ROHU_008129, Transforming-like protein in Labeo rohita

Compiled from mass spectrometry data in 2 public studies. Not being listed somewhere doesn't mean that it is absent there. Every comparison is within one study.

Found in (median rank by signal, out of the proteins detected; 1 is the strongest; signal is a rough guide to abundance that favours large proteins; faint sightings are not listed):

* kidney: #320 of 820 (1 study)
* intestine: #600 of 2000 (1 study)
* kidney (Labeo rohita with Edwardsiella tarda): #460 of 660 (1 study)